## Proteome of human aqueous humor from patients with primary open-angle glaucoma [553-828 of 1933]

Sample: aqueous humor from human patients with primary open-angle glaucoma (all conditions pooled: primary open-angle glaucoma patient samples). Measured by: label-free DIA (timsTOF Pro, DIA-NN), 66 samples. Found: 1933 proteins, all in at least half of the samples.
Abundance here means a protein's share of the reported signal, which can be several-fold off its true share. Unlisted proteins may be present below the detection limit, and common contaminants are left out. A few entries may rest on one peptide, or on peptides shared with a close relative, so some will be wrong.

553. LTF, Lactotransferrin  130 ppm
554. AXL, Tyrosine-protein kinase receptor UFO  130 ppm
555. CLEC19A, C-type lectin domain family 19 member A  130 ppm, found in 65 of 66
556. TRH, Pro-thyrotropin-releasing hormone  130 ppm
557. VCAM1, Vascular cell adhesion protein 1  130 ppm, found in 65 of 66
558. BOC, Brother of CDO  130 ppm, found in 65 of 66
559. ADA2, Adenosine deaminase 2  130 ppm
560. IGHV3-35, Probable non-functional immunoglobulin heavy variable 3-35  130 ppm, found in 62 of 66
561. FABP1, Fatty acid-binding protein, liver  130 ppm
562. SHBG, Sex hormone-binding globulin  130 ppm, found in 64 of 66
563. MSTN, Growth/differentiation factor 8  130 ppm, found in 65 of 66
564. MST1, Hepatocyte growth factor-like protein  130 ppm
565. ITIH3, Inter-alpha-trypsin inhibitor heavy chain H3  130 ppm, found in 64 of 66
566. LDHB, L-lactate dehydrogenase B chain  130 ppm
567. NCAN, Neurocan core protein  130 ppm, found in 65 of 66
568. OGN, Mimecan  130 ppm, found in 65 of 66
569. FSTL3, Follistatin-related protein 3  130 ppm, found in 65 of 66
570. INAFM2, Putative transmembrane protein INAFM2  120 ppm, found in 63 of 66
571. TNXB, Tenascin-X  120 ppm, found in 65 of 66
572. DEFA1/DEFA3, Neutrophil defensin 1  120 ppm
573. PPT1, Palmitoyl-protein thioesterase 1  120 ppm, found in 65 of 66
574. ALCAM, CD166 antigen  120 ppm
575. ERAP1, Endoplasmic reticulum aminopeptidase 1  120 ppm
576. ATP6AP2, Renin receptor  120 ppm, found in 64 of 66
577. VIT, Vitrin  120 ppm, found in 65 of 66
578. GALNT2, Polypeptide N-acetylgalactosaminyltransferase 2  120 ppm, found in 65 of 66
579. ATP5F1A, ATP synthase F(1) complex subunit alpha, mitochondrial  120 ppm
580. EYS, Protein eyes shut homolog  120 ppm, found in 65 of 66
581. TNFRSF1A, Tumor necrosis factor receptor superfamily member 1A  120 ppm, found in 48 of 66
582. LRTM1, Leucine-rich repeat and transmembrane domain-containing protein 1  120 ppm, found in 65 of 66
583. ICAM2, Intercellular adhesion molecule 2  120 ppm, found in 65 of 66
584. SH3BGRL, Adapter SH3BGRL  120 ppm
585. PDIA3, Protein disulfide-isomerase A3  120 ppm
586. BCAM, Basal cell adhesion molecule  120 ppm
587. ADGRL1, Adhesion G protein-coupled receptor L1  120 ppm
588. SFRP2, Secreted frizzled-related protein 2  120 ppm, found in 65 of 66
589. NCCRP1, F-box only protein 50  120 ppm
590. WFDC1, WAP four-disulfide core domain protein 1  120 ppm, found in 56 of 66
591. EMILIN1, EMILIN-1  120 ppm, found in 65 of 66
592. PVR, Poliovirus receptor  120 ppm
593. IGHV3-64, Immunoglobulin heavy variable 3-64  120 ppm, found in 63 of 66
594. MANBA, Beta-mannosidase  120 ppm, found in 65 of 66
595. SFRP1, Secreted frizzled-related protein 1  120 ppm, found in 64 of 66
596. ENO2, Gamma-enolase  120 ppm
597. TGOLN2, Trans-Golgi network integral membrane protein 2  120 ppm, found in 65 of 66
598. LSR, Lipolysis-stimulated lipoprotein receptor  120 ppm
599. LAMB2, Laminin subunit beta-2  120 ppm, found in 65 of 66
600. FSTL4, Follistatin-related protein 4  120 ppm, found in 65 of 66
601. JUP, Junction plakoglobin  120 ppm
602. MEGF9, Multiple epidermal growth factor-like domains protein 9  120 ppm, found in 65 of 66
603. THSD4, Thrombospondin type-1 domain-containing protein 4  120 ppm, found in 65 of 66
604. DDT, D-dopachrome decarboxylase  110 ppm
605. SERPINE2, Glia-derived nexin  110 ppm, found in 65 of 66
606. TXNDC17, Thioredoxin domain-containing protein 17  110 ppm
607. PKP1, Plakophilin-1  110 ppm
608. CCDC126, Coiled-coil domain-containing protein 126  110 ppm, found in 64 of 66
609. L1CAM, Neural cell adhesion molecule L1  110 ppm
610. SAA2, Serum amyloid A-2 protein  110 ppm, found in 65 of 66
611. GALNS, N-acetylgalactosamine-6-sulfatase  110 ppm, found in 65 of 66
612. TNR, Tenascin-R  110 ppm
613. IGHV1-24, Immunoglobulin heavy variable 1-24  110 ppm, found in 63 of 66
614. PPT2, Lysosomal thioesterase PPT2  110 ppm, found in 65 of 66
615. LYPD3, Ly6/PLAUR domain-containing protein 3  110 ppm, found in 65 of 66
616. CACNA2D2, Voltage-dependent calcium channel subunit alpha-2/delta-2  110 ppm, found in 63 of 66
617. GRIA4, Glutamate receptor 4  110 ppm
618. CACNA2D1, Voltage-dependent calcium channel subunit alpha-2/delta-1  110 ppm, found in 65 of 66
619. IGLV2-11, Immunoglobulin lambda variable 2-11  110 ppm, found in 53 of 66
620. ALDOC, Fructose-bisphosphate aldolase C  110 ppm
621. ARSK, Arylsulfatase K  110 ppm, found in 61 of 66
622. IGLV3-1, Immunoglobulin lambda variable 3-1  110 ppm
623. NPVF, Pro-FMRFamide-related neuropeptide VF  110 ppm, found in 63 of 66
624. FKBP1A, Peptidyl-prolyl cis-trans isomerase FKBP1A  110 ppm, found in 65 of 66
625. VWA1, von Willebrand factor A domain-containing protein 1  110 ppm, found in 65 of 66
626. IGHV1-8, Immunoglobulin heavy variable 1-8  110 ppm, found in 57 of 66
627. SUCO, SUN domain-containing ossification factor  110 ppm, found in 57 of 66
628. CAT, Catalase  110 ppm
629. NRP1, Neuropilin-1  110 ppm
630. IGHD, Immunoglobulin heavy constant delta  110 ppm, found in 60 of 66
631. CCL18, C-C motif chemokine 18  100 ppm, found in 59 of 66
632. EFCAB14, EF-hand calcium-binding domain-containing protein 14  100 ppm, found in 64 of 66
633. SULF2, Extracellular sulfatase Sulf-2  100 ppm, found in 65 of 66
634. H4C1, Histone H4  100 ppm
635. ITGBL1, Integrin beta-like protein 1  100 ppm, found in 65 of 66
636. DDR1, Epithelial discoidin domain-containing receptor 1  100 ppm, found in 65 of 66
637. COL12A1, Collagen alpha-1(XII) chain  100 ppm
638. MANEAL, Glycoprotein endo-alpha-1,2-mannosidase-like protein  100 ppm, found in 65 of 66
639. MLEC, Malectin  100 ppm
640. STC2, Stanniocalcin-2  100 ppm, found in 65 of 66
641. GALNT7, N-acetylgalactosaminyltransferase 7  100 ppm, found in 65 of 66
642. CA10, Carbonic anhydrase-related protein 10  100 ppm, found in 65 of 66
643. PI16, Peptidase inhibitor 16  100 ppm, found in 65 of 66
644. SLC38A10, Solute carrier family 38 member 10  100 ppm
645. KIT, Mast/stem cell growth factor receptor Kit  100 ppm, found in 63 of 66
646. LAIR1, Leukocyte-associated immunoglobulin-like receptor 1  100 ppm, found in 65 of 66
647. CCN3, CCN family member 3  100 ppm, found in 65 of 66
648. ST6GAL2, Beta-galactoside alpha-2,6-sialyltransferase 2  99 ppm, found in 60 of 66
649. PCDH9, Protocadherin-9  99 ppm
650. JAM2, Junctional adhesion molecule B  99 ppm, found in 65 of 66
651. OPCML, Opioid-binding protein/cell adhesion molecule  98 ppm, found in 65 of 66
652. MGAT1, Alpha-1,3-mannosyl-glycoprotein 2-beta-N-acetylglucosaminyltransferase  98 ppm, found in 65 of 66
653. GPC1, Glypican-1  98 ppm, found in 63 of 66
654. GALNT1, Polypeptide N-acetylgalactosaminyltransferase 1  98 ppm, found in 65 of 66
655. CBLN2, Cerebellin-2  97 ppm, found in 65 of 66
656. PTPRK, Receptor-type tyrosine-protein phosphatase kappa  97 ppm
657. FMOD, Fibromodulin  97 ppm, found in 65 of 66
658. FABP4, Fatty acid-binding protein, adipocyte  97 ppm
659. CPN2, Carboxypeptidase N subunit 2  96 ppm, found in 65 of 66
660. SPINT2, Kunitz-type protease inhibitor 2  96 ppm, found in 65 of 66
661. PAPLN, Papilin  96 ppm, found in 65 of 66
662. CDH24, Cadherin-24  95 ppm, found in 58 of 66
663. C1QL1, C1q-related factor  95 ppm
664. MMRN2, Multimerin-2  95 ppm, found in 65 of 66
665. LTBP3, Latent-transforming growth factor beta-binding protein 3  95 ppm, found in 64 of 66
666. RBBP9, Serine hydrolase RBBP9  94 ppm, found in 58 of 66
667. PROC, Vitamin K-dependent protein C  94 ppm, found in 65 of 66
668. OLFML3, Olfactomedin-like protein 3  94 ppm, found in 65 of 66
669. CTSA, Lysosomal protective protein  94 ppm, found in 65 of 66
670. VEGFA, Vascular endothelial growth factor A, long form  94 ppm, found in 64 of 66
671. MANSC1, MANSC domain-containing protein 1  94 ppm, found in 65 of 66
672. NENF, Neudesin  94 ppm
673. TNFRSF21, Tumor necrosis factor receptor superfamily member 21  93 ppm, found in 65 of 66
674. IGLV2-23, Immunoglobulin lambda variable 2-23  93 ppm, found in 42 of 66
675. MBL2, Mannose-binding protein C  93 ppm
676. NUCB2, Nucleobindin-2  92 ppm
677. HEG1, Protein HEG homolog 1  92 ppm, found in 64 of 66
678. EFNA5, Ephrin-A5  92 ppm, found in 65 of 66
679. TPM4, Tropomyosin alpha-4 chain  92 ppm
680. B3GALNT1, UDP-GalNAc:beta-1,3-N-acetylgalactosaminyltransferase 1  92 ppm, found in 65 of 66
681. CHIT1, Chitotriosidase-1  92 ppm, found in 49 of 66
682. LIPA, Lysosomal acid lipase/cholesteryl ester hydrolase  92 ppm, found in 64 of 66
683. NME2, Nucleoside diphosphate kinase B  92 ppm
684. GGCT, Gamma-glutamylcyclotransferase  92 ppm
685. IGSF21, Immunoglobulin superfamily member 21  92 ppm, found in 61 of 66
686. PTPRN, Receptor-type tyrosine-protein phosphatase-like N  92 ppm, found in 65 of 66
687. TUBB, Tubulin beta chain  91 ppm
688. IGHV3-9, Immunoglobulin heavy variable 3-9  91 ppm, found in 64 of 66
689. MAN2A1, Alpha-mannosidase 2  91 ppm, found in 65 of 66
690. DNER, Delta and Notch-like epidermal growth factor-related receptor  91 ppm, found in 65 of 66
691. FBLN5, Fibulin-5  91 ppm, found in 65 of 66
692. VIM, Vimentin  91 ppm
693. MASP2, Mannan-binding lectin serine protease 2  91 ppm, found in 65 of 66
694. IGHV3-43, Immunoglobulin heavy variable 3-43  90 ppm, found in 62 of 66
695. TALDO1, Transaldolase  90 ppm
696. CSF1, Macrophage colony-stimulating factor 1  90 ppm
697. ENDOD1, Endonuclease domain-containing 1 protein  89 ppm, found in 65 of 66
698. LOXL1, Lysyl oxidase homolog 1  89 ppm
699. MAN2B2, Epididymis-specific alpha-mannosidase  89 ppm
700. ACTBL2, Beta-actin-like protein 2  89 ppm, found in 36 of 66
701. DCC, Netrin receptor DCC  89 ppm, found in 65 of 66
702. CDH23, Cadherin-23  88 ppm, found in 63 of 66
703. CACHD1, VWFA and cache domain-containing protein 1  88 ppm, found in 65 of 66
704. PPBP, Platelet basic protein  88 ppm, found in 65 of 66
705. HSPA1A/HSPA1B, Heat shock 70 kDa protein 1A  88 ppm
706. ATP5F1B, ATP synthase F(1) complex subunit beta, mitochondrial  88 ppm
707. CDH4, Cadherin-4  87 ppm, found in 65 of 66
708. C1QTNF5, Complement C1q tumor necrosis factor-related protein 5  87 ppm, found in 63 of 66
709. LTBP4, Latent-transforming growth factor beta-binding protein 4  87 ppm, found in 65 of 66
710. SERPINA10, Protein Z-dependent protease inhibitor  87 ppm, found in 65 of 66
711. AKR1B1, Aldo-keto reductase family 1 member B1  86 ppm, found in 65 of 66
712. CANX, Calnexin  86 ppm
713. GLO1, Lactoylglutathione lyase  86 ppm
714. GPLD1, Phosphatidylinositol-glycan-specific phospholipase D  86 ppm, found in 65 of 66
715. CRYBA1, Beta-crystallin A3  86 ppm
716. IGLON5, IgLON family member 5  85 ppm
717. IGHV1-69D, Immunoglobulin heavy variable 1-69D  85 ppm, found in 62 of 66
718. PTPRF, Receptor-type tyrosine-protein phosphatase F  85 ppm
719. NRN1L, Neuritin-like protein  85 ppm
720. SORCS2, VPS10 domain-containing receptor SorCS2  84 ppm, found in 54 of 66
721. MET, Hepatocyte growth factor receptor  84 ppm, found in 65 of 66
722. SEZ6L, Seizure 6-like protein  84 ppm, found in 65 of 66
723. H2AZ1/H2AZ2, Histone H2A.Z  84 ppm, found in 62 of 66
724. DCBLD2, Discoidin, CUB and LCCL domain-containing protein 2  84 ppm
725. HGFAC, Hepatocyte growth factor activator serine protease  84 ppm, found in 64 of 66
726. SNED1, Sushi, nidogen and EGF-like domain-containing protein 1  83 ppm
727. LRRC4B, Leucine-rich repeat-containing protein 4B  83 ppm, found in 65 of 66
728. YWHAZ, 14-3-3 protein zeta/delta  82 ppm
729. CD320, CD320 antigen  82 ppm, found in 64 of 66
730. ST13, Hsc70-interacting protein  82 ppm, found in 59 of 66
731. SUMO2, Small ubiquitin-related modifier 2  82 ppm, found in 65 of 66
732. AKR1A1, Aldo-keto reductase family 1 member A1  81 ppm, found in 65 of 66
733. CRYBA4, Beta-crystallin A4  81 ppm, found in 64 of 66
734. CTSO, Cathepsin O  80 ppm, found in 65 of 66
735. SERPINB1, Leukocyte elastase inhibitor  80 ppm
736. GDI2, Rab GDP dissociation inhibitor beta  80 ppm, found in 65 of 66
737. COL4A1, Collagen alpha-1(IV) chain  80 ppm, found in 62 of 66
738. LINGO3, Leucine-rich repeat and immunoglobulin-like domain-containing nogo receptor-interacting protein 3  79 ppm
739. APOC2, Apolipoprotein C-II  79 ppm, found in 62 of 66
740. SFRP4, Secreted frizzled-related protein 4  79 ppm, found in 63 of 66
741. COL15A1, Collagen alpha-1(XV) chain  79 ppm
742. CFHR4, Complement factor H-related protein 4  79 ppm, found in 58 of 66
743. IGF1, Insulin-like growth factor 1  79 ppm, found in 64 of 66
744. IGKV6-21, Immunoglobulin kappa variable 6-21  78 ppm, found in 60 of 66
745. HBD, Hemoglobin subunit delta  78 ppm, found in 56 of 66
746. PCSK2, Neuroendocrine convertase 2  78 ppm, found in 65 of 66
747. CXCL16, C-X-C motif chemokine 16  78 ppm, found in 65 of 66
748. HLA-B, HLA class I histocompatibility antigen, B alpha chain  78 ppm, found in 64 of 66
749. CXCL14, C-X-C motif chemokine 14  78 ppm, found in 50 of 66
750. GNPTG, N-acetylglucosamine-1-phosphotransferase subunit gamma  78 ppm, found in 63 of 66
751. CBLN1, Cerebellin-1  77 ppm, found in 62 of 66
752. GUCA2A, Guanylin  77 ppm, found in 61 of 66
753. NTRK2, BDNF/NT-3 growth factors receptor  77 ppm, found in 65 of 66
754. SPINK5, Serine protease inhibitor Kazal-type 5  77 ppm
755. EGFLAM, Pikachurin  76 ppm, found in 65 of 66
756. SOD2, Superoxide dismutase [Mn], mitochondrial  75 ppm
757. BGN, Biglycan  75 ppm, found in 58 of 66
758. AOC3, Amine oxidase [copper-containing] 3  75 ppm
759. S100A11, Protein S100-A11  75 ppm
760. CNTN2, Contactin-2  75 ppm, found in 65 of 66
761. TFPI2, Tissue factor pathway inhibitor 2  75 ppm, found in 64 of 66
762. SFTPD, Pulmonary surfactant-associated protein D  74 ppm, found in 61 of 66
763. ACHE, Acetylcholinesterase  74 ppm
764. EZR, Ezrin  74 ppm, found in 64 of 66
765. CD163, Scavenger receptor cysteine-rich type 1 protein M130  74 ppm, found in 65 of 66
766. PSAT1, Phosphoserine aminotransferase  74 ppm, found in 61 of 66
767. XYLT1, Xylosyltransferase 1  74 ppm, found in 65 of 66
768. CNTNAP2, Contactin-associated protein-like 2  74 ppm, found in 65 of 66
769. PGRMC1, Membrane-associated progesterone receptor component 1  74 ppm
770. CHI3L2, Chitinase-3-like protein 2  74 ppm
771. TMEM25, Transmembrane protein 25  74 ppm, found in 63 of 66
772. BST1, ADP-ribosyl cyclase/cyclic ADP-ribose hydrolase 2  73 ppm, found in 65 of 66
773. CD5L, CD5 antigen-like  73 ppm, found in 65 of 66
774. VNN1, Pantetheinase  73 ppm
775. GSS, Glutathione synthetase  73 ppm, found in 65 of 66
776. ACTA2, Actin, aortic smooth muscle  73 ppm, found in 62 of 66
777. PSMA6, Proteasome subunit alpha type-6  72 ppm, found in 65 of 66
778. ADAMTS1, A disintegrin and metalloproteinase with thrombospondin motifs 1  72 ppm, found in 64 of 66
779. LGALS7, Galectin-7  72 ppm, found in 62 of 66
780. PDGFB, Platelet-derived growth factor subunit B  72 ppm, found in 62 of 66
781. CYTL1, Cytokine-like protein 1  72 ppm, found in 64 of 66
782. LAMC1, Laminin subunit gamma-1  72 ppm, found in 65 of 66
783. PRRT3, Proline-rich transmembrane protein 3  72 ppm, found in 62 of 66
784. POMGNT1, Protein O-linked-mannose beta-1,2-N-acetylglucosaminyltransferase 1  72 ppm, found in 64 of 66
785. ACTN4, Alpha-actinin-4  72 ppm
786. UBA1, Ubiquitin-like modifier-activating enzyme 1  72 ppm, found in 63 of 66
787. BMP1, Bone morphogenetic protein 1  72 ppm, found in 65 of 66
788. CDH11, Cadherin-11  71 ppm
789. REG1A, Lithostathine-1-alpha  71 ppm, found in 63 of 66
790. TBCA, Tubulin-specific chaperone A  71 ppm
791. IDH1, Isocitrate dehydrogenase [NADP] cytoplasmic  71 ppm
792. TUBB4B, Tubulin beta-4B chain  70 ppm, found in 65 of 66
793. EXTL2, Exostosin-like 2  70 ppm
794. CELSR2, Cadherin EGF LAG seven-pass G-type receptor 2  70 ppm
795. KIAA0319L, Dyslexia-associated protein KIAA0319-like protein  70 ppm, found in 64 of 66
796. AEBP1, Adipocyte enhancer-binding protein 1  69 ppm, found in 61 of 66
797. TUBA4A, Tubulin alpha-4A chain  69 ppm
798. COMP, Cartilage oligomeric matrix protein  69 ppm, found in 65 of 66
799. HSP90B1, Endoplasmin  69 ppm
800. IGHV3-38-3, Probable non-functional immunoglobulin heavy variable 3-38-3  69 ppm, found in 64 of 66
801. ADAM10, Disintegrin and metalloproteinase domain-containing protein 10  69 ppm, found in 65 of 66
802. MESD, LRP chaperone MESD  69 ppm, found in 65 of 66
803. GBA1, Lysosomal acid glucosylceramidase  68 ppm
804. TAFA5, Chemokine-like protein TAFA-5  68 ppm, found in 63 of 66
805. KLK11, Kallikrein-11  68 ppm
806. HSPB1, Heat shock protein beta-1  68 ppm
807. BLMH, Bleomycin hydrolase  68 ppm, found in 64 of 66
808. ANGPTL2, Angiopoietin-related protein 2  68 ppm, found in 65 of 66
809. PRDX6, Peroxiredoxin-6  67 ppm
810. KIAA1958, Uncharacterized protein KIAA1958  67 ppm, found in 42 of 66
811. CDH3, Cadherin-3  67 ppm
812. HSPA6, Heat shock 70 kDa protein 6  67 ppm
813. APOF, Apolipoprotein F  67 ppm, found in 58 of 66
814. COL6A2, Collagen alpha-2(VI) chain  67 ppm
815. GOT2, Aspartate aminotransferase, mitochondrial  67 ppm
816. MDGA1, MAM domain-containing glycosylphosphatidylinositol anchor protein 1  67 ppm
817. MMP14, Matrix metalloproteinase-14  67 ppm, found in 60 of 66
818. GRP, Gastrin-releasing peptide  67 ppm, found in 63 of 66
819. ANXA1, Annexin A1  67 ppm
820. TMED7, Transmembrane emp24 domain-containing protein 7  67 ppm, found in 65 of 66
821. LMAN1, Protein ERGIC-53  67 ppm, found in 64 of 66
822. PDGFA, Platelet-derived growth factor subunit A  66 ppm, found in 60 of 66
823. ACP2, Lysosomal acid phosphatase  66 ppm, found in 65 of 66
824. HLA-A, HLA class I histocompatibility antigen, A alpha chain  66 ppm, found in 64 of 66
825. PTPRU, Receptor-type tyrosine-protein phosphatase U  66 ppm
826. ADAM22, Disintegrin and metalloproteinase domain-containing protein 22  66 ppm, found in 57 of 66
827. CHID1, Chitinase domain-containing protein 1  66 ppm, found in 65 of 66
828. SPOCK3, Testican-3  66 ppm, found in 65 of 66